Gallus gallus MRPS7 – Small ribosomal subunit protein uS7m [Q5ZMU0]

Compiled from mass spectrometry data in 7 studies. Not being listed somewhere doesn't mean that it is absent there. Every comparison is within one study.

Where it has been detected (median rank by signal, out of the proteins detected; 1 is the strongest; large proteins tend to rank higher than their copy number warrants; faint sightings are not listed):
midbrain; no. 1300 of 5800 (1 study)
liver; no. 1600 of 5300 (1 study)
DT40 cells; no. 1600 of 5100 (2 studies, 1100 to 2100)
chondrogenic micromass culture; no. 2400 of 5900 (1 study)
DF-1 cells (Gallus gallus with Infectious bursal disease virus); no. 1800 of 2900 (1 study)
DF-1 cells; no. 1900 of 2800 (1 study)
brain; no. 3100 of 6300 (1 study)

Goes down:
day 15 vs day 1 of chondrogenic culture, in chondrogenic micromass cultures from chicken embryonic limb bud chondroprogenitor cells: 1.7x (n=3)
day 6 vs day 1 of chondrogenic culture, in chondrogenic micromass cultures from chicken embryonic limb bud chondroprogenitor cells: 3x (n=3)